leucine-rich repeat protein (LRRP), putative (Tb927.11.1960), Trypanosoma brucei

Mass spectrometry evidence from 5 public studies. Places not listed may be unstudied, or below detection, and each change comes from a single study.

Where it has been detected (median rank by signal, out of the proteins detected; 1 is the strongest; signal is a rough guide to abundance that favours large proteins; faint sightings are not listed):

bloodstream form	#1100 of 3900 (1 study)
cultured cells	#1600 of 3700 (4 studies, 1500 to 2500)

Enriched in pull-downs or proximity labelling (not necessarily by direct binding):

CARP3-BirA* proximity labelling vs control [streptavidin pull-downs from Trypanosoma brucei bloodstream forms]: quantified only in CARP3-BirA* (n=3)